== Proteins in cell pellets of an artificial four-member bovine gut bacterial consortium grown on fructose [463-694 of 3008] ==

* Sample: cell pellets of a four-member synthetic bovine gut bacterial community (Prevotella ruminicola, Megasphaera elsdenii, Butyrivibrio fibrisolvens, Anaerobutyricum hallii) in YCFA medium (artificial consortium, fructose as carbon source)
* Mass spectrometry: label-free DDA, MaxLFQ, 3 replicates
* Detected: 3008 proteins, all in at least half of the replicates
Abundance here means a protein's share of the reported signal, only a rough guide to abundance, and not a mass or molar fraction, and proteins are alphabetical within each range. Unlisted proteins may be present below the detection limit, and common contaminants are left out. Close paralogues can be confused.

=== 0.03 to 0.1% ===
gene or accession,description,organism
AVO73578.1,homocysteine S-methyltransferase,Megasphaera elsdenii
AVO73826.1,hypoxanthine phosphoribosyltransferase,Megasphaera elsdenii
AVO73852.1,polyamine aminopropyltransferase,Megasphaera elsdenii
AVO73854.1,universal stress protein,Megasphaera elsdenii
AVO73865.1,basic amino acid ABC transporter substrate-binding protein,Megasphaera elsdenii
AVO73933.1,cupin domain-containing protein,Megasphaera elsdenii
AVO73965.1,3-deoxy-7-phosphoheptulonate synthase,Megasphaera elsdenii
AVO74002.1,thiazole synthase,Megasphaera elsdenii
AVO74101.1,butyryl-CoA:acetate CoA-transferase,Megasphaera elsdenii
AVO74307.1,MBL fold metallo-hydrolase,Megasphaera elsdenii
AVO74377.1,diguanylate cyclase,Megasphaera elsdenii
AVO74423.1,50S ribosomal protein L4,Megasphaera elsdenii
AVO74444.1,type I methionyl aminopeptidase,Megasphaera elsdenii
AVO74450.1,DNA-directed RNA polymerase subunit alpha,Megasphaera elsdenii
AVO74451.1,50S ribosomal protein L17,Megasphaera elsdenii
AVO74516.1,PTS sugar transporter subunit IIA,Megasphaera elsdenii
AVO74564.1,toxic anion resistance protein,Megasphaera elsdenii
AVO74580.1,(d)CMP kinase,Megasphaera elsdenii
AVO74604.1,amino acid-binding protein,Megasphaera elsdenii
AVO74620.1,pyruvate:ferredoxin (flavodoxin) oxidoreductase,Megasphaera elsdenii
AVO74625.1,30S ribosomal protein S4,Megasphaera elsdenii
AVO74638.1,transcription antitermination factor NusB,Megasphaera elsdenii
AVO74678.1,YebC/PmpR family DNA-binding transcriptional regulator,Megasphaera elsdenii
AVO74755.1,hypothetical protein C6362_07345,Megasphaera elsdenii
AVO74910.1,ribose 5-phosphate isomerase B,Megasphaera elsdenii
AVO74976.1,signal recognition particle-docking protein FtsY,Megasphaera elsdenii
AVO74986.1,rRNA maturation RNase YbeY,Megasphaera elsdenii
AVO75000.1,aspartate kinase,Megasphaera elsdenii
AVO75186.1,UDP-N-acetylglucosamine 2-epimerase (non-hydrolyzing),Megasphaera elsdenii
AVO75387.1,cyclase family protein,Megasphaera elsdenii
AVO75441.1,5-(carboxyamino)imidazole ribonucleotide mutase,Megasphaera elsdenii
AVO75485.1,glutamine--tRNA ligase/YqeY domain fusion protein,Megasphaera elsdenii
AVO75593.1,glycerol kinase,Megasphaera elsdenii
SHH02046.1,GGGtGRT protein,Butyrivibrio fibrisolvens
SHH11616.1,Nucleoside-diphosphate-sugar epimerase,Butyrivibrio fibrisolvens
SHH12371.1,"ABC-type glycerol-3-phosphate transport system, substrate-binding protein",Butyrivibrio fibrisolvens
SHH13721.1,CxxC motif-containing protein,Butyrivibrio fibrisolvens
SHH42211.1,phosphoserine aminotransferase apoenzyme,Butyrivibrio fibrisolvens
SHH47805.1,threonine dehydratase,Butyrivibrio fibrisolvens
SHH55110.1,PmbA protein,Butyrivibrio fibrisolvens
SHH70451.1,L-ribulose-5-phosphate 4-epimerase,Butyrivibrio fibrisolvens
SHH93999.1,hypothetical protein SAMN02745229_01245,Butyrivibrio fibrisolvens
SHI03706.1,UDP-N-acetyl-D-galactosamine dehydrogenase,Butyrivibrio fibrisolvens
SHI04428.1,ribose-phosphate pyrophosphokinase,Butyrivibrio fibrisolvens
SHI12888.1,"Respiratory-chain NADH dehydrogenase, subunit",Butyrivibrio fibrisolvens
SHI18369.1,simple sugar transport system ATP-binding protein,Butyrivibrio fibrisolvens
SHI18440.1,Enterochelin esterase,Butyrivibrio fibrisolvens
SHI20535.1,carbohydrate diacid regulator,Butyrivibrio fibrisolvens
SHI20685.1,PTS HPr component phosphorylation site,Butyrivibrio fibrisolvens
SHI23123.1,"EDD domain protein, DegV family",Butyrivibrio fibrisolvens
SHI23224.1,phosphoribosyl-ATP pyrophosphatase /phosphoribosyl-AMP cyclohydrolase,Butyrivibrio fibrisolvens
SHI25488.1,"DNA-binding response regulator, OmpR family, contains REC and winged-helix (wHTH) domain",Butyrivibrio fibrisolvens
SHI25997.1,Uncharacterized protein family (UPF0051),Butyrivibrio fibrisolvens
SHI27016.1,large subunit ribosomal protein L2,Butyrivibrio fibrisolvens
SHI27100.1,large subunit ribosomal protein L30,Butyrivibrio fibrisolvens
SHI27138.1,small subunit ribosomal protein S13,Butyrivibrio fibrisolvens
SHI27824.1,Protein of unknown function,Butyrivibrio fibrisolvens
SHI29587.1,5'-nucleotidase /3'-nucleotidase /exopolyphosphatase,Butyrivibrio fibrisolvens
SHI38613.1,haloacid dehalogenase-like hydrolase,Butyrivibrio fibrisolvens
SHI39594.1,pyruvate kinase,Butyrivibrio fibrisolvens
SHI40534.1,4-hydroxy-tetrahydrodipicolinate synthase,Butyrivibrio fibrisolvens
SHI40628.1,GTP-binding protein,Butyrivibrio fibrisolvens
SHI46784.1,hypothetical protein SAMN02745229_03136,Butyrivibrio fibrisolvens
SHI53182.1,aspartyl-tRNA synthetase,Butyrivibrio fibrisolvens
SHI80579.1,phosphoserine phosphatase,Butyrivibrio fibrisolvens
SHI85187.1,threonine synthase,Butyrivibrio fibrisolvens
SHI94966.1,hypothetical protein SAMN02745229_03882,Butyrivibrio fibrisolvens
SHI99591.1,5'-nucleotidase,Butyrivibrio fibrisolvens
SHJ08253.1,acetyl-CoA C-acetyltransferase,Butyrivibrio fibrisolvens
WP_013063478.1,ROK family protein,Prevotella ruminicola
WP_013063574.1,30S ribosomal protein S6,
WP_013063890.1,adenylate kinase,
WP_013064295.1,STAS domain-containing protein,
WP_013064302.1,biopolymer transporter ExbD,
WP_013064805.1,transcription termination/antitermination factor NusG,
WP_013064963.1,50S ribosomal protein L11,
WP_013065115.1,glucose-1-phosphate thymidylyltransferase RfbA,Prevotella ruminicola
WP_013065223.1,electron transfer flavoprotein subunit alpha/FixB family protein,Prevotella ruminicola
WP_013065316.1,LPS export ABC transporter ATP-binding protein,
WP_028908504.1,biotin/lipoyl-binding protein,
WP_041385547.1,transketolase,Prevotella ruminicola
WP_049769076.1,hypothetical protein,
WP_143040130.1,beta-glucosidase,Prevotella ruminicola

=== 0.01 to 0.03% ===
id,name,organism
AVO73480.1,translational GTPase TypA,Megasphaera elsdenii
AVO73486.1,hypothetical protein C6362_00120,Megasphaera elsdenii
AVO73518.1,molecular chaperone DnaJ,Megasphaera elsdenii
AVO73684.1,CBS domain-containing protein,Megasphaera elsdenii
AVO73709.1,pyruvate carboxylase,Megasphaera elsdenii
AVO73769.1,hypothetical protein C6362_01725,Megasphaera elsdenii
AVO73835.1,Lrp/AsnC family transcriptional regulator,Megasphaera elsdenii
AVO73840.1,RnfABCDGE type electron transport complex subunit G,Megasphaera elsdenii
AVO73949.1,ribose-phosphate pyrophosphokinase,Megasphaera elsdenii
AVO73962.1,3-phosphoshikimate 1-carboxyvinyltransferase,Megasphaera elsdenii
AVO74088.1,4-hydroxybutyrate CoA-transferase,Megasphaera elsdenii
AVO74178.1,1-phosphofructokinase,Megasphaera elsdenii
AVO74187.1,pantoate--beta-alanine ligase,Megasphaera elsdenii
AVO74230.1,xanthine phosphoribosyltransferase,Megasphaera elsdenii
AVO74416.1,30S ribosomal protein S7,Megasphaera elsdenii
AVO74422.1,50S ribosomal protein L3,Megasphaera elsdenii
AVO74427.1,50S ribosomal protein L22,Megasphaera elsdenii
AVO74433.1,50S ribosomal protein L24,Megasphaera elsdenii
AVO74437.1,50S ribosomal protein L6,Megasphaera elsdenii
AVO74522.1,Rrf2 family transcriptional regulator,Megasphaera elsdenii
AVO74664.1,pyridoxal phosphate-dependent aminotransferase,Megasphaera elsdenii
AVO74768.1,DNA-binding response regulator,Megasphaera elsdenii
AVO74816.1,DUF1292 domain-containing protein,Megasphaera elsdenii
AVO74874.1,diaminopimelate decarboxylase,Megasphaera elsdenii
AVO74911.1,uracil phosphoribosyltransferase,Megasphaera elsdenii
AVO75010.1,protein tyrosine phosphatase,Megasphaera elsdenii
AVO75053.1,MBL fold metallo-hydrolase,Megasphaera elsdenii
AVO75100.1,PhzF family phenazine biosynthesis protein,Megasphaera elsdenii
AVO75178.1,GatB/YqeY domain-containing protein,Megasphaera elsdenii
AVO75183.1,ACT domain-containing protein,Megasphaera elsdenii
AVO75284.1,UMP kinase,Megasphaera elsdenii
AVO75299.1,hypothetical protein C6362_10285,Megasphaera elsdenii
AVO75322.1,methionine adenosyltransferase,Megasphaera elsdenii
AVO75331.1,ribulose-phosphate 3-epimerase,Megasphaera elsdenii
AVO75348.1,adenosylhomocysteinase,Megasphaera elsdenii
AVO75351.1,peptidase M48,Megasphaera elsdenii
AVO75436.1,phosphoribosylamine--glycine ligase,Megasphaera elsdenii
AVO75479.1,threonine synthase,Megasphaera elsdenii
AVO75615.1,"UDP-N-acetylmuramoyl-L-alanyl-D-glutamate--2,6-diaminopimelate ligase",Megasphaera elsdenii
CS5B02G162800.1,,
SHH02117.1,hypothetical protein SAMN02745229_00015,Butyrivibrio fibrisolvens
SHH03747.1,Formate-tetrahydrofolate ligase,Butyrivibrio fibrisolvens
SHH03942.1,glucose-1-phosphate adenylyltransferase,Butyrivibrio fibrisolvens
SHH13764.1,Thioredoxin reductase,Butyrivibrio fibrisolvens
SHH13802.1,glycerol-3-phosphate dehydrogenase,Butyrivibrio fibrisolvens
SHH42085.1,zinc-ribbon domain-containing protein,Butyrivibrio fibrisolvens
SHH46662.1,methylglyoxal synthase,Butyrivibrio fibrisolvens
SHH46703.1,Flavorubredoxin,Butyrivibrio fibrisolvens
SHH48055.1,small subunit ribosomal protein S16,Butyrivibrio fibrisolvens
SHH48201.1,uridine phosphorylase,Butyrivibrio fibrisolvens
SHH48798.1,GTP-binding protein,Butyrivibrio fibrisolvens
SHH52657.1,1-phosphofructokinase,Butyrivibrio fibrisolvens
SHH66576.1,4-deoxy-L-threo-5-hexosulose-uronate ketol-isomerase,Butyrivibrio fibrisolvens
SHH87629.1,TldD protein,Butyrivibrio fibrisolvens
SHH87683.1,Zinc dependent phospholipase C,Butyrivibrio fibrisolvens
SHH88629.1,peptidase T,Butyrivibrio fibrisolvens
SHH88914.1,methylglyoxal synthase,Butyrivibrio fibrisolvens
SHH94227.1,tryptophanyl-tRNA synthetase,Butyrivibrio fibrisolvens
SHI04307.1,stage V sporulation protein G,Butyrivibrio fibrisolvens
SHI04327.1,glucose-1-phosphate adenylyltransferase,Butyrivibrio fibrisolvens
SHI11186.1,hypothetical protein SAMN02745229_01472,Butyrivibrio fibrisolvens
SHI12701.1,phosphoglucomutase,Butyrivibrio fibrisolvens
SHI12732.1,Cellulose biosynthesis protein BcsQ,Butyrivibrio fibrisolvens
SHI12899.1,ech hydrogenase subunit E,Butyrivibrio fibrisolvens
SHI13797.1,Methyltransferase domain-containing protein,Butyrivibrio fibrisolvens
SHI18241.1,Putative aminopeptidase FrvX,Butyrivibrio fibrisolvens
SHI22195.1,"L-ascorbate metabolism protein UlaG, beta-lactamase superfamily",Butyrivibrio fibrisolvens
SHI22842.1,3-isopropylmalate/(R)-2-methylmalate dehydratase small subunit,Butyrivibrio fibrisolvens
SHI23010.1,cell division protein ZapA,Butyrivibrio fibrisolvens
SHI23160.1,hypothetical protein SAMN02745229_02248,Butyrivibrio fibrisolvens
SHI23211.1,histidinol dehydrogenase,Butyrivibrio fibrisolvens
SHI24101.1,alanyl-tRNA synthetase,Butyrivibrio fibrisolvens
SHI24356.1,isocitrate dehydrogenase (NADP),Butyrivibrio fibrisolvens
SHI24452.1,indolepyruvate ferredoxin oxidoreductase alpha subunit,Butyrivibrio fibrisolvens
SHI25265.1,"uncharacterized protein, PH0010 family/AmmeMemoRadiSam system protein A/AmmeMemoRadiSam system protein B",Butyrivibrio fibrisolvens
SHI25345.1,cysteinyl-tRNA synthetase,Butyrivibrio fibrisolvens
SHI25521.1,Protein of unknown function,Butyrivibrio fibrisolvens
SHI26006.1,Fe-S cluster assembly ATP-binding protein,Butyrivibrio fibrisolvens
SHI26876.1,preprotein translocase subunit SecA,Butyrivibrio fibrisolvens
SHI26994.1,SSU ribosomal protein S10P,Butyrivibrio fibrisolvens
SHI27793.1,aspartate-ammonia ligase,Butyrivibrio fibrisolvens
SHI28078.1,phosphoribosylaminoimidazolecarboxamide formyltransferase / IMP cyclohydrolase,Butyrivibrio fibrisolvens
SHI28085.1,IMP cyclohydrolase,Butyrivibrio fibrisolvens
SHI28465.1,UDP-galactopyranose mutase,Butyrivibrio fibrisolvens
SHI28617.1,Phosphomannomutase,Butyrivibrio fibrisolvens
SHI29284.1,prolyl-tRNA synthetase,Butyrivibrio fibrisolvens
SHI38194.1,"beta-1,4-mannooligosaccharide/beta-1,4-mannosyl-N-acetylglucosamine phosphorylase",Butyrivibrio fibrisolvens
SHI39295.1,methionyl-tRNA synthetase,Butyrivibrio fibrisolvens
SHI39633.1,methylenetetrahydrofolate dehydrogenase (NADP+) / methenyltetrahydrofolate cyclohydrolase,Butyrivibrio fibrisolvens
SHI40302.1,"protein CcmA, bactofilin family",Butyrivibrio fibrisolvens
SHI43309.1,zinc-ribbon domain-containing protein,Butyrivibrio fibrisolvens
SHI43357.1,Isoleucyl-tRNA synthetase,Butyrivibrio fibrisolvens
SHI43864.1,dihydroorotate dehydrogenase electron transfer subunit,Butyrivibrio fibrisolvens
SHI45374.1,hypothetical protein SAMN02745229_03103,Butyrivibrio fibrisolvens
SHI46371.1,orotate phosphoribosyltransferase,Butyrivibrio fibrisolvens
SHI47034.1,arabinogalactan oligomer / maltooligosaccharide transport system permease protein,Butyrivibrio fibrisolvens
SHI49446.1,3-oxoacyl-[acyl-carrier-protein] synthase-3,Butyrivibrio fibrisolvens
SHI49591.1,acyl carrier protein,Butyrivibrio fibrisolvens
SHI50009.1,glutathione peroxidase,Butyrivibrio fibrisolvens
SHI51948.1,Hpr(Ser) kinase/phosphatase,Butyrivibrio fibrisolvens
SHI53463.1,F-type H+-transporting ATPase subunit delta,Butyrivibrio fibrisolvens
SHI53666.1,F-type H+-transporting ATPase subunit epsilon,Butyrivibrio fibrisolvens
SHI58472.1,1-deoxy-D-xylulose 5-phosphate reductoisomerase,Butyrivibrio fibrisolvens
SHI62044.1,"Protein N-acetyltransferase, RimJ/RimL family",Butyrivibrio fibrisolvens
SHI62467.1,"transcriptional regulator, HxlR family",Butyrivibrio fibrisolvens
SHI72678.1,"two-component system, chemotaxis family, response regulator CheY",Butyrivibrio fibrisolvens
SHI72756.1,SseB protein N-terminal domain-containing protein,Butyrivibrio fibrisolvens
SHI84443.1,cytidylate kinase,Butyrivibrio fibrisolvens
SHI85344.1,Xaa-Pro aminopeptidase,Butyrivibrio fibrisolvens
SHI88704.1,UDP-glucose 4-epimerase,Butyrivibrio fibrisolvens
SHI92308.1,homoserine dehydrogenase,Butyrivibrio fibrisolvens
SHI92359.1,aspartate kinase,Butyrivibrio fibrisolvens
SHI92596.1,hypothetical protein SAMN02745229_03850,Butyrivibrio fibrisolvens
SHI93370.1,alpha-N-arabinofuranosidase,Butyrivibrio fibrisolvens
SHJ00265.1,hypothetical protein SAMN02745229_03958,Butyrivibrio fibrisolvens
SHJ04042.1,Right handed beta helix region,Butyrivibrio fibrisolvens
WP_013063246.1,VWA domain-containing protein,Prevotella ruminicola
WP_013063529.1,DUF1015 domain-containing protein,Prevotella ruminicola
WP_013064074.1,AhpC/TSA family protein,
WP_013064140.1,ACP S-malonyltransferase,
WP_013064141.1,30S ribosomal protein S8,
WP_013064235.1,orotate phosphoribosyltransferase,
WP_013064277.1,YicC family protein,
WP_013064312.1,3-methyl-2-oxobutanoate dehydrogenase subunit VorB,Prevotella ruminicola
WP_013064365.1,DNA-directed RNA polymerase subunit alpha,
WP_013064445.1,hypothetical protein,Prevotella ruminicola
WP_013064532.1,ATP-binding protein,
WP_013064534.1,glucose-6-phosphate isomerase,Prevotella ruminicola
WP_013064788.1,phosphoribosylaminoimidazolesuccinocarboxamide synthase,
WP_013064916.1,ATP-binding cassette domain-containing protein,
WP_013065241.1,tetratricopeptide repeat protein,
WP_013065271.1,nucleotide exchange factor GrpE,Prevotella ruminicola
WP_013065412.1,aminotransferase class I/II-fold pyridoxal phosphate-dependent enzyme,Prevotella ruminicola
WP_013065523.1,30S ribosomal protein S2,
WP_013065631.1,tellurium resistance protein,Prevotella ruminicola
WP_013065667.1,50S ribosomal protein L5,
WP_013065701.1,DUF4468 domain-containing protein,Prevotella ruminicola
WP_014016113.1,HAD family hydrolase,Megasphaera elsdenii
WP_014016681.1,amidohydrolase,Megasphaera elsdenii
WP_014017159.1,aminotransferase class I/II-fold pyridoxal phosphate-dependent enzyme,Megasphaera elsdenii
WP_028907714.1,PIN domain-containing protein,Prevotella ruminicola
WP_033149620.1,hypothetical protein,Prevotella ruminicola
WP_033150082.1,DUF4301 family protein,
WP_033150612.1,deoxyribose-phosphate aldolase,
WP_041385484.1,insulinase family protein,Prevotella ruminicola
WP_041385597.1,SPOR domain-containing protein,Prevotella ruminicola
WP_041386122.1,esterase,Prevotella ruminicola
WP_143040098.1,mannose-6-phosphate isomerase,Prevotella ruminicola
WP_148214881.1,family 78 glycoside hydrolase catalytic domain,Prevotella ruminicola